Title: Metabolites identified in raw English pea seeds (Pisum sativum)

Raw English peas were analysed by untargeted liquid chromatography–tandem mass spectrometry as part of a global food metabolomics survey. Compounds were named by matching fragment spectra to reference libraries, which recovers only a small part of what the seeds contain.

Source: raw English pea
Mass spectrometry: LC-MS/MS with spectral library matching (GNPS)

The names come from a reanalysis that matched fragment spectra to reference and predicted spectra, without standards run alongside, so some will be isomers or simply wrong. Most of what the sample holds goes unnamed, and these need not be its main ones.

Phenylalanine
Tryptophan
Tyrosine

The matches are the aromatic amino acids phenylalanine, tyrosine and tryptophan.